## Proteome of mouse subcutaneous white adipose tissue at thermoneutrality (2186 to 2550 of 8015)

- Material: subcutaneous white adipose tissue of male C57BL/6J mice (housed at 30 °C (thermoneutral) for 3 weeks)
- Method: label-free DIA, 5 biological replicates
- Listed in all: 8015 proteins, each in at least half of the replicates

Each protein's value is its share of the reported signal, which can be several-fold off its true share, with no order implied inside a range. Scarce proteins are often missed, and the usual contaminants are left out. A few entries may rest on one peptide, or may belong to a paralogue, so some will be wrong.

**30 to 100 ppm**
- ATP-binding cassette sub-family D member 1 (Abcd1/Abcd2) [P48410]
- ATP-binding cassette sub-family E member 1 (Abce1) [P61222]
- Lysophosphatidylserine lipase ABHD12 (Abhd12) [Q99LR1]
- Phosphatidylserine lipase ABHD16A (Abhd16a) [Q9Z1Q2]
- Abl interactor 1 (Abi1) [Q8CBW3]
- Abl interactor 2 (Abi2/Abi1) [P62484]
- Apoptotic chromatin condensation inducer in the nucleus (Acin1) [Q9JIX8]
- Lysosomal acid phosphatase (Acp2) [P24638]
- Long-chain-fatty-acid--CoA ligase 4 (Acsl4) [Q9QUJ7]
- Acyl-CoA synthetase short-chain family member 3, mitochondrial (Acss3) [Q14DH7]
- Actin-like protein 6A (Actl6a) [Q9Z2N8]
- N-acyl-aromatic-L-amino acid amidohydrolase (carboxylate-forming) (Acy3) [Q91XE4]
- Disintegrin and metalloproteinase domain-containing protein 10 (Adam10) [O35598]
- All-trans-retinol dehydrogenase [NAD(+)] ADH7 (Adh7) [Q64437]
- 2-aminoethanethiol dioxygenase (Ado) [Q6PDY2]
- ADP-ribosylhydrolase ARH3 (Adprs) [Q8CG72]
- Beta-3 adrenergic receptor (Adrb3) [P25962]
- Adipocyte enhancer-binding protein 1 (Aebp1/Cpxm2) [Q640N1]
- Mitochondrial inner membrane m-AAA protease component AFG3L2 (Afg3l2) [Q8JZQ2]
- Acylglycerol kinase, mitochondrial (Agk) [Q9ESW4]
- Aldo-keto reductase family 1 member C13 (Akr1c13) [Q8VC28]
- Aflatoxin B1 aldehyde reductase member 2 (Akr7a2) [Q8CG76]
- N-acetylglucosamine-6-phosphate deacetylase (Amdhd2) [Q8JZV7]
- AMP deaminase 1 (Ampd1) [Q3V1D3]
- Ankyrin-1 (Ank1) [Q02357]
- Ankyrin repeat and IBR domain-containing protein 1 (Ankib1) [Q6ZPS6]
- Anoctamin-10 (Ano10) [Q8BH79]
- Aldehyde oxidase 1 (Aox1) [O54754]
- Amyloid-beta A4 precursor protein-binding family A member 2 (Apba2) [P98084]
- Apolipoprotein B-100 (Apob) [E9Q414]
- Aquaporin-7 (Aqp7) [O54794]
- ADP-ribosylation factor GTPase-activating protein 2 (Arfgap2) [Q99K28]
- Arginase-1 (Arg1) [Q61176]
- Rho guanine nucleotide exchange factor 1 (Arhgef1) [Q61210]
- ADP-ribosylation factor-like protein 6-interacting protein 1 (Arl6ip1) [Q9JKW0]
- Actin-related protein 2/3 complex subunit 1A (Arpc1a/Arpc1b) [Q9R0Q6]
- Isoaspartyl peptidase/L-asparaginase (Asrgl1) [Q8C0M9]
- V-type proton ATPase 116 kDa subunit a 1 (Atp6v0a1) [Q9Z1G4]
- BRISC and BRCA1-A complex member 1 (Babam1) [Q3UI43]
- Large proline-rich protein BAG6 (Bag6) [Q9Z1R2]
- Apoptosis regulator BAX (Bax) [Q07813]
- B-cell CLL/lymphoma 7 protein family member C (Bcl7c/Bcl7b) [O08664]
- UPF0696 protein C11orf68 homolog (Bles03) [Q8VD62]
- Bridge-like lipid transfer protein family member 2 (Bltp2) [Q5SYL3]
- Protein BRICK1 (Brk1) [Q91VR8]
- Bone marrow stromal antigen 2 (Bst2) [Q8R2Q8]
- Complement C1q subcomponent subunit A (C1qa) [P98086]
- Complement C1q subcomponent subunit C (C1qc) [Q02105]
- Complement C1s-1 subcomponent (C1s1) [Q8CG14]
- Cell adhesion molecule 3 (Cadm3) [Q99N28]
- Cysteine--tRNA ligase, cytoplasmic (Cars1) [Q9ER72]
- Caveolae-associated protein 4 (Cavin4) [A2AMM0]
- Chromobox protein homolog 1 (Cbx1) [P83917]
- Chromobox protein homolog 5 (Cbx5) [Q61686]
- Cell cycle and apoptosis regulator protein 2 (Ccar2) [Q8VDP4]
- Coiled-coil domain-containing protein 190 (Ccdc190) [Q3URK1]
- CD48 antigen (Cd48) [P18181]
- Cysteine dioxygenase type 1 (Cdo1) [P60334]
- MICOS complex subunit Mic25 (Chchd6) [Q91VN4]
- Charged multivesicular body protein 1a (Chmp1a) [Q921W0]
- Charged multivesicular body protein 2a (Chmp2a) [Q9DB34]
- CDGSH iron-sulfur domain-containing protein 2 (Cisd2) [Q9CQB5]
- Creatine kinase U-type, mitochondrial (Ckmt1/Ckmt2) [P30275]
- ATP-dependent Clp protease proteolytic subunit, mitochondrial (Clpp) [O88696]
- Clustered mitochondria protein homolog (Cluh) [Q5SW19]
- Collagen alpha-5(VI) chain (Col6a5/Col6a6) [A6H584]
- COMM domain-containing protein 2 (Commd2) [Q8BXC6]
- COMM domain-containing protein 4 (Commd4) [Q9CQ02]
- Coatomer subunit zeta-2 (Copz2) [Q9JHH9]
- Carboxypeptidase B2 (Cpb2) [Q9JHH6]
- Carboxypeptidase N catalytic chain (Cpn1) [Q9JJN5]
- Serine/threonine-protein phosphatase CPPED1 (Cpped1) [Q8BFS6]
- Cold shock domain-containing protein E1 (Csde1) [Q91W50]
- Casein kinase II subunit alpha (Csnk2a1) [Q60737]
- Cleavage stimulation factor subunit 2 (Cstf2/Cstf2t) [Q8BIQ5]
- Catenin beta-1 (Ctnnb1/Jup) [Q02248]
- CTP synthase 2 (Ctps2) [P70303]
- Procathepsin L (Ctsl) [P06797]
- Triacylglycerol hydrolase DDHD2 (Ddhd2) [Q80Y98]
- Protein DDI1 homolog 2 (Ddi2) [A2ADY9]
- ATP-dependent RNA helicase DDX19A (Ddx19a) [Q61655]
- Nucleolar RNA helicase 2 (Ddx21) [Q9JIK5]
- Protein DEK (Dek) [Q7TNV0]
- Density-regulated protein (Denr) [Q9CQJ6]
- ATP-dependent RNA helicase DHX15 (Dhx15) [O35286]
- Protein diaphanous homolog 2 (Diaph2) [O70566]
- H/ACA ribonucleoprotein complex subunit DKC1 (Dkc1) [Q9ESX5]
- Dystrophin (Dmd) [P11531]
- DNA (cytosine-5)-methyltransferase 1 (Dnmt1) [P13864]
- Dedicator of cytokinesis protein 2 (Dock2) [Q8C3J5]
- Dolichol-phosphate mannosyltransferase subunit 3 (Dpm3) [Q9D1Q4]
- Dipeptidyl peptidase 2 (Dpp7) [Q9ET22]
- Dr1-associated corepressor (Drap1) [Q9D6N5]
- D-aminoacyl-tRNA deacylase 1 (Dtd1) [Q9DD18]
- Cytoplasmic dynein 1 intermediate chain 2 (Dync1i2) [O88487]
- Dysferlin (Dysf) [Q9ESD7]
- Proteasome adapter and scaffold protein ECM29 (Ecpas) [Q6PDI5]
- Eukaryotic translation elongation factor 1 epsilon-1 (Eef1e1) [Q9D1M4]
- EH domain-binding protein 1-like protein 1 (Ehbp1l1) [Q99MS7]
- Eukaryotic translation initiation factor 2A (Eif2a) [Q8BJW6]
- Eukaryotic translation initiation factor 3 subunit M (Eif3m) [Q99JX4]
- Eukaryotic translation initiation factor 4 gamma 2 (Eif4g2) [Q62448]
- ER membrane protein complex subunit 8 (Emc8) [O70378]
- Epithelial membrane protein 3 (Emp3) [O35912]
- Cytosolic endo-beta-N-acetylglucosaminidase (Engase) [Q8BX80]
- Band 4.1-like protein 1 (Epb41l1) [Q9Z2H5]
- Eosinophil peroxidase (Epx) [P49290]
- Exocyst complex component 3 (Exoc3) [Q6KAR6]
- Junctional adhesion molecule A (F11r) [O88792]
- Coagulation factor XIII B chain (F13b) [Q07968]
- FAS-associated factor 1 (Faf1) [P54731]
- Constitutive coactivator of PPAR-gamma-like protein 1 (FAM120A) [Q6A0A9]
- Protein FAM98B (Fam98b) [Q80VD1]
- Filamin-binding LIM protein 1 (Fblim1) [Q71FD7]
- Fibulin-1 (Fbln1) [Q08879]
- Farnesyl pyrophosphate synthase (Fdps) [Q920E5]
- Four and a half LIM domains protein 3 (Fhl3) [Q9R059]
- Peptidyl-prolyl cis-trans isomerase FKBP8 (Fkbp8) [O35465]
- FAD synthase (Flad1) [Q8R123]
- Fragile X messenger ribonucleoprotein 1 (Fmr1/Fxr1/Fxr2) [P35922]
- Ras GTPase-activating protein-binding protein 1 (G3bp1) [P97855]
- Glutamine amidotransferase-like class 1 domain-containing protein 1 (Gatd1) [Q8BFQ8]
- Lysosomal acid glucosylceramidase (Gba1) [P17439]
- Glutamate--cysteine ligase catalytic subunit (Gclc) [P97494]
- Stalled ribosome sensor GCN1 (Gcn1) [E9PVA8]
- ADP-ribosylation factor-binding protein GGA1 (Gga1) [Q8R0H9]
- Gamma-glutamyl hydrolase (Ggh) [Q9Z0L8]
- Growth hormone-inducible transmembrane protein (Ghitm) [Q91VC9]
- Glutaredoxin-related protein 5, mitochondrial (Glrx5) [Q80Y14]
- Mannose-1-phosphate guanylyltransferase catalytic subunit beta (Gmppb) [Q8BTZ7]
- Guanine nucleotide-binding protein G(I)/G(S)/G(O) subunit gamma-2 (Gng2) [P63213]
- Glucosamine-6-phosphate deaminase 1 (Gnpda1) [O88958]
- Glypican-4 (Gpc4/Gpc6) [P51655]
- Phosphatidylinositol-glycan-specific phospholipase D (Gpld1) [O70362]
- Eukaryotic peptide chain release factor GTP-binding subunit ERF3B (Gspt2/Gspt1) [Q149F3]
- Glutathione synthetase (Gss) [P51855]
- Guanylate kinase (Guk1) [Q64520]
- H-2 class II histocompatibility antigen, E-B beta chain (H2-Eb1) [P04230]
- Hepatoma-derived growth factor-related protein 3 (Hdgfl3) [Q9JMG7]
- Adenosine 5'-monophosphoramidase HINT3 (Hint3) [Q9CPS6]
- Signal peptide peptidase (Hm13) [Q9D8V0]
- High mobility group protein HMG-I/HMG-Y (Hmga1) [P17095]
- HCLS1-binding protein 3 (Hs1bp3) [Q3TC93]
- Heat shock 70 kDa protein 4L (Hspa4l) [P48722]
- Heat shock protein 105 kDa (Hsph1) [Q61699]
- Protein HTATIP2 (Htatip2) [Q9Z2G9]
- Isoleucine--tRNA ligase, cytoplasmic (Iars1) [Q8BU30]
- Intercellular adhesion molecule 2 (Icam2) [P35330]
- Isopentenyl-diphosphate Delta-isomerase 1 (Idi1) [P58044]
- Cation-independent mannose-6-phosphate receptor (Igf2r) [Q07113]
- Insulin-like growth factor-binding protein 7 (Igfbp7) [Q61581]
- Zinc finger protein Aiolos (Ikzf3/Ikzf1) [O08900]
- Pro-interleukin-16 (Il16) [O54824]
- Interleukin-1 receptor type 2 (Il1r2) [P27931]
- Interleukin enhancer-binding factor 3 (Ilf3) [Q9Z1X4]
- Inosine-5'-monophosphate dehydrogenase 2 (Impdh2) [P24547]
- Importin-7 (Ipo7) [Q9EPL8]
- Importin-9 (Ipo9) [Q91YE6]
- Ras GTPase-activating-like protein IQGAP2 (Iqgap2) [Q3UQ44]
- Iron-sulfur cluster assembly 2 homolog, mitochondrial (Isca2) [Q9DCB8]
- IST1 homolog (Ist1) [Q9CX00]
- Inter-alpha-trypsin inhibitor heavy chain H5 (Itih5) [Q8BJD1]
- Integral membrane protein 2B (Itm2b) [O89051]
- Intersectin-1 (Itsn1) [Q9Z0R4]
- Jupiter microtubule associated homolog 1 (Jpt1) [P97825]
- Importin subunit alpha-4 (Kpna3) [O35344]
- Importin subunit alpha-7 (Kpna6) [O35345]
- Trans-L-3-hydroxyproline dehydratase (L3hypdh) [Q9CXA2]
- Ragulator complex protein LAMTOR4 (Lamtor4) [Q8CF66]
- Glutathione S-transferase LANCL1 (Lancl1) [O89112]
- Leucine--tRNA ligase, cytoplasmic (Lars1) [Q8BMJ2]
- Leukemia inhibitory factor receptor (Lifr) [P42703]
- VIP36-like protein (Lman2l) [P59481]
- Acyl-CoA:lysophosphatidylglycerol acyltransferase 1 (Lpgat1) [Q91YX5]
- Lipopolysaccharide-responsive and beige-like anchor protein (Lrba) [Q9ESE1]
- U6 snRNA-associated Sm-like protein LSm7 (Lsm7) [Q9CQQ8]
- Leucine zipper transcription factor-like protein 1 (Lztfl1) [Q9JHQ5]
- Alpha-mannosidase 2 (Man2a1) [P27046]
- Microtubule-associated protein 1B (Map1b) [P14873]
- Mannan-binding lectin serine protease 2 (Masp2) [Q91WP0]
- Mitochondrial antiviral-signaling protein (Mavs) [Q8VCF0]
- Mannose-binding protein C (Mbl2) [P41317]
- NAD-dependent malic enzyme, mitochondrial (Me2) [Q99KE1]
- Methyl-CpG-binding protein 2 (Mecp2) [Q9Z2D6]
- Protein MEMO1 (Memo1) [Q91VH6]
- MOB-like protein phocein (Mob4) [Q6PEB6]
- Mannosyl-oligosaccharide glucosidase (Mogs) [Q80UM7]
- Mannose-6-phosphate isomerase (Mpi) [Q924M7]
- Myotubularin-related protein 9 (Mtmr9) [Q9Z2D0]
- NADH-ubiquinone oxidoreductase chain 5 (Mtnd5) [P03921]
- Myosin-1 (Myh1) [Q5SX40]
- Myosin-14 (Myh14) [Q6URW6]
- Unconventional myosin-Ib (Myo1b) [P46735]
- Myozenin-3 (Myoz3) [Q8R4E4]
- Gamma-soluble NSF attachment protein (Napg) [Q9CWZ7]
- Neuronal growth regulator 1 (Negr1) [Q80Z24]
- Neudesin (Nenf) [Q9CQ45]
- Nuclear factor 1 B-type (Nfib) [P97863]
- NIF3-like protein 1 (Nif3l1) [Q9EQ80]
- MKI67 FHA domain-interacting nucleolar phosphoprotein (Nifk) [Q91VE6]
- Nischarin (Nisch) [Q80TM9]
- Neurolysin, mitochondrial (Nln) [Q91YP2]
- NmrA-like family domain-containing protein 1 (Nmral1) [Q8K2T1]
- Nitric oxide synthase 3 (Nos3) [P70313]
- Probable aminopeptidase NPEPL1 (Npepl1) [Q6NSR8]
- Nuclear protein localization protein 4 homolog (Nploc4) [P60670]
- Sterol-4-alpha-carboxylate 3-dehydrogenase, decarboxylating (Nsdhl) [Q9R1J0]
- Nucleobindin-2 (Nucb2) [P81117]
- U8 snoRNA-decapping enzyme (Nudt16) [Q6P3D0]
- Diphosphoinositol polyphosphate phosphohydrolase 1 (Nudt3) [Q9JI46]
- Nucleoporin p58/p45 (Nup58) [Q8R332]
- Nuclear pore complex protein Nup88 (Nup88) [Q8CEC0]
- Dynamin-like GTPase OPA1, mitochondrial (Opa1) [P58281]
- Oxysterol-binding protein 1 (Osbp) [Q3B7Z2]
- Ig kappa chain V-IV region S107B (P01680)
- Ig heavy chain V-III region A4 (P01796)
- Ig lambda-1 chain C region (P01843)
- Platelet-activating factor acetylhydrolase IB subunit alpha1 (Pafah1b3) [Q61205]
- Peroxisomal N(1)-acetyl-spermine/spermidine oxidase (Paox) [Q8C0L6]
- Bifunctional 3'-phosphoadenosine 5'-phosphosulfate synthase 2 (Papss2) [O88428]
- Protein mono-ADP-ribosyltransferase PARP3 (Parp3) [Q3ULW8]
- Pterin-4-alpha-carbinolamine dehydratase (Pcbd1) [P61458]
- Pterin-4-alpha-carbinolamine dehydratase 2 (Pcbd2) [Q9CZL5]
- Protein RRP5 homolog (Pdcd11) [Q6NS46]
- Programmed cell death protein 4 (Pdcd4) [Q61823]
- Sister chromatid cohesion protein PDS5 homolog B (Pds5b) [Q4VA53]
- Pyridoxal-dependent decarboxylase domain-containing protein 1 (Pdxdc1) [Q99K01]
- Peflin (Pef1) [Q8BFY6]
- Period circadian protein homolog 3 (Per3) [O70361]
- Peroxisomal membrane protein PEX14 (Pex14) [Q9R0A0]
- Peroxisomal biogenesis factor 19 (Pex19) [Q8VCI5]
- Phosphoribosylformylglycinamidine synthase (Pfas) [Q5SUR0]
- Prefoldin subunit 5 (Pfdn5) [Q9WU28]
- Phosphoacetylglucosamine mutase (Pgm3) [Q9CYR6]
- PHD finger-like domain-containing protein 5A (Phf5a) [P83870]
- Phosphorylase b kinase regulatory subunit beta (Phkb) [Q7TSH2]
- Phosphatidylinositol 4-kinase alpha (Pi4ka) [E9Q3L2]
- Phosphatidylinositol transfer protein beta isoform (Pitpnb) [P53811]
- Phospholipase A-2-activating protein (Plaa) [P27612]
- Pleckstrin homology domain-containing family O member 2 (Plekho2) [Q8K124]
- Plasminogen receptor (KT) (Plgrkt) [Q9D3P8]
- Plasmalemma vesicle-associated protein (Plvap) [Q91VC4]
- Protein PML (Pml) [Q60953]
- Pyridoxine-5'-phosphate oxidase (Pnpo) [Q91XF0]
- Podocalyxin (Podxl) [Q9R0M4]
- Liprin-beta-1 (Ppfibp1) [Q8C8U0]
- Protein phosphatase 1B (Ppm1b) [P36993]
- Serine/threonine-protein phosphatase PP1-gamma catalytic subunit (Ppp1cc) [P63087]
- Protein phosphatase 1 regulatory subunit 12A (Ppp1r12a) [Q9DBR7]
- Phostensin (Ppp1r18) [Q8BQ30]
- Bone marrow proteoglycan (Prg2) [Q61878]
- 5'-AMP-activated protein kinase catalytic subunit alpha-1 (Prkaa1) [Q5EG47]
- Protein arginine N-methyltransferase 1 (Prmt1) [Q9JIF0]
- Proline dehydrogenase 1, mitochondrial (Prodh) [Q9WU79]
- Prolyl-tRNA synthetase associated domain-containing protein 1 (Prorsd1) [Q9D820]
- Pre-mRNA-processing-splicing factor 8 (Prpf8) [Q99PV0]
- Phosphoribosyl pyrophosphate synthase-associated protein 2 (Prpsap2/Prpsap1) [Q8R574]
- Protein PRRC1 (Prrc1) [Q3UPH1]
- Proteasome activator complex subunit 3 (Psme3) [P61290]
- Paraspeckle component 1 (Pspc1) [Q8R326]
- Protein tyrosine phosphatase type IVA 2 (Ptp4a2/Ptp4a1) [O70274]
- Receptor-type tyrosine-protein phosphatase alpha (Ptpra) [P18052]
- Pumilio homolog 3 (Pum3) [Q8BKS9]
- Guanine nucleotide exchange factor MSS4 (Rabif) [Q91X96]
- Double-strand-break repair protein rad21 homolog (Rad21) [Q61550]
- RNA-binding protein Raly (Raly) [Q64012]
- Rap1 GTPase-GDP dissociation stimulator 1 (Rap1gds1) [E9Q912]
- Ras GTPase-activating protein 3 (Rasa3) [Q60790]
- E3 ubiquitin-protein ligase RBX1 (Rbx1) [P62878]
- Protein RER1 (Rer1) [Q9CQU3]
- Regulator of cell cycle RGCC (Rgcc) [Q9DBX1]
- Mitochondrial Rho GTPase 2 (Rhot2) [Q8JZN7]
- Antiviral innate immune response receptor RIG-I (Rigi) [Q6Q899]
- Rho-associated protein kinase 2 (Rock2) [P70336]
- Protein XRP2 (Rp2) [Q9EPK2]
- Replication protein A 32 kDa subunit (Rpa2) [Q62193]
- Ribose-5-phosphate isomerase (Rpia) [P47968]
- Large ribosomal subunit protein eL43 (Rpl37a) [P61514]
- Regulation of nuclear pre-mRNA domain-containing protein 1B (Rprd1b) [Q9CSU0]
- Small ribosomal subunit protein uS14 (Rps29) [P62274]
- Ras-related GTP-binding protein A (Rraga) [Q80X95]
- Ras-related GTP-binding protein D (Rragd/Rragc) [Q7TT45]
- Protein S100-A9 (S100a9) [P31725]
- Histone deacetylase complex subunit SAP18 (Sap18) [O55128]
- Spliceosome associated factor 3, U4/U6 recycling protein (Sart3) [Q9JLI8]
- Secretory carrier-associated membrane protein 2 (Scamp2) [Q9ERN0]
- Stromal cell-derived factor 2-like protein 1 (Sdf2l1) [Q9ESP1]
- L-selectin (Sell) [P18337]
- Selenide, water dikinase 1 (Sephs1) [Q8BH69]
- Selenide, water dikinase 2 (Sephs2) [P97364]
- Serine protease inhibitor A3C (Serpina3c) [P29621]
- Splicing factor 3A subunit 3 (Sf3a3) [Q9D554]
- SH3 and PX domain-containing protein 2A (Sh3pxd2a) [O89032]
- SH3 and multiple ankyrin repeat domains protein 3 (Shank3) [Q4ACU6]
- NAD-dependent protein deacetylase sirtuin-2 (Sirt2) [Q8VDQ8]
- Superkiller complex protein 8 (Skic8) [Q9ERF3]
- Electrogenic aspartate/glutamate antiporter SLC25A12, mitochondrial (Slc25a12) [Q8BH59]
- STE20-like serine/threonine-protein kinase (Slk) [O54988]
- Small acidic protein (Smap) [Q9R0P4]
- SWI/SNF complex subunit SMARCC1 (Smarcc1/Smarcc2) [P97496]
- Structural maintenance of chromosomes protein 1A (Smc1a) [Q9CU62]
- Structural maintenance of chromosomes protein 3 (Smc3) [Q9CW03]
- SPARC-related modular calcium-binding protein 1 (Smoc1) [Q8BLY1]
- Small muscular protein (Smpx) [Q9DC77]
- Smoothelin-like protein 2 (Smtnl2) [Q8CI12]
- Alpha-synuclein (Snca/Sncb) [O55042]
- U1 small nuclear ribonucleoprotein A (Snrpa) [Q62189]
- Sorting nexin-18 (Snx18) [Q91ZR2]
- Sorting nexin-27 (Snx27) [Q3UHD6]
- Vinexin (Sorbs3) [Q9R1Z8]
- Proto-oncogene tyrosine-protein kinase Src (Src/Hck/Lyn/…) [P05480]
- Signal recognition particle subunit SRP68 (Srp68) [Q8BMA6]
- Signal recognition particle receptor subunit beta (Srprb) [P47758]
- Serine/arginine-rich splicing factor 10 (Srsf10) [Q9R0U0]
- Serine/arginine-rich splicing factor 6 (Srsf6) [Q3TWW8]
- Translocon-associated protein subunit gamma (Ssr3) [Q9DCF9]
- Signal transducer and activator of transcription 3 (Stat3) [P42227]
- Signal transducer and activator of transcription 5A (Stat5a/Stat5b) [P42230]
- Serine/threonine-protein kinase 3 (Stk3/Stk4) [Q9JI10]
- Serine/threonine-protein kinase 4 (Stk4) [Q9JI11]
- Striatin (Strn) [O55106]
- Surfeit locus protein 4 (Surf4) [Q64310]
- Synaptopodin-2 (Synpo2) [Q91YE8]
- Transcription elongation factor A protein 1 (Tcea1) [P10711]
- Transcobalamin-2 (Tcn2) [O88968]
- Transcription factor A, mitochondrial (Tfam) [P40630]
- Thrombospondin-1 (Thbs1) [P35441]
- Mitochondrial import inner membrane translocase subunit TIM44 (Timm44) [O35857]
- Transmembrane 9 superfamily member 3 (Tm9sf3) [Q9ET30]
- Transmembrane 9 superfamily member 4 (Tm9sf4) [Q8BH24]
- Bax inhibitor 1 (Tmbim6) [Q9D2C7]
- Calcium load-activated calcium channel (Tmco1) [Q921L3]
- Transmembrane protein 11, mitochondrial (Tmem11) [Q8BK08]
- Transmembrane protein 33 (Tmem33) [Q9CR67]
- Troponin T, slow skeletal muscle (Tnnt1/Tnnt3) [O88346]
- Transportin-3 (Tnpo3) [Q6P2B1]
- TOM1-like protein 2 (Tom1l2) [Q5SRX1]
- Mitochondrial import receptor subunit TOM34 (Tomm34) [Q9CYG7]
- Mitochondrial import receptor subunit TOM5 homolog (Tomm5) [B1AXP6]
- DNA topoisomerase 1 (Top1) [Q04750]
- Nucleoprotein TPR (Tpr) [F6ZDS4]
- Elongation factor Ts, mitochondrial (Tsfm) [Q9CZR8]
- Pre-rRNA-processing protein TSR2 homolog (Tsr2) [Q8C8T8]
- Tubulin--tyrosine ligase-like protein 12 (Ttll12) [Q3UDE2]
- Tubulin beta-2B chain (Tubb2b) [Q9CWF2]
- Thioredoxin-interacting protein (Txnip) [Q8BG60]
- NEDD8-activating enzyme E1 catalytic subunit (Uba3) [Q8C878]
- Ubiquitin-conjugating enzyme E2 variant 2 (Ube2v2) [Q9D2M8]
- Ubiquitin-protein ligase E3A (Ube3a) [O08759]
- Ubiquitin-like protein 5 (Ubl5) [Q9EPV8]
- Ubiquilin-2 (Ubqln2) [Q9QZM0]
- E3 UFM1-protein ligase 1 (Ufl1) [Q8CCJ3]
- UDP-glucuronosyltransferase 2B17 (Ugt2b17/Ugt1a9/Ugt1a1/…) [P17717]
- Uroporphyrinogen decarboxylase (Urod) [P70697]
- Protein VAC14 homolog (Vac14) [Q80WQ2]
- Vesicle-associated membrane protein 8 (Vamp8) [O70404]
- Synaptic vesicle membrane protein VAT-1 homolog-like (Vat1l) [Q80TB8]
- Vacuolar ATPase assembly integral membrane protein Vma21 (Vma21) [Q78T54]
- V-type immunoglobulin domain-containing suppressor of T-cell activation (Vsir) [Q9D659]
- von Willebrand factor A domain-containing protein 1 (Vwa1) [Q8R2Z5]
- von Willebrand factor A domain-containing protein 8 (Vwa8) [Q8CC88]
- von Willebrand factor (Vwf) [Q8CIZ8]
- WAS/WASL-interacting protein family member 1 (Wipf1) [Q8K1I7]
- Transcriptional coactivator YAP1 (Yap1) [P46938]
- Zinc finger CCCH-type antiviral protein 1 (Zc3hav1) [Q3UPF5]